# Pleurotus ostreatus Aspartyl aminopeptidase (PLEOSDRAFT_1055210) [A0A067NMR7]

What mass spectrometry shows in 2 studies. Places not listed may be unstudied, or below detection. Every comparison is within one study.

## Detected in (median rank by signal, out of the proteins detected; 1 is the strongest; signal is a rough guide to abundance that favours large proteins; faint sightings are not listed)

cultured cells [rank 650 of 3500 (2 studies, 530 to 760)]

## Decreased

Pleurotus ostreatus mycelium grown in submerged culture | xylose only vs glucose only as carbon source | 1.6× (n=2)
Pleurotus ostreatus mycelium grown in submerged culture | 30% glucose/70% xylose vs glucose only as carbon source | 1.7× (n=2)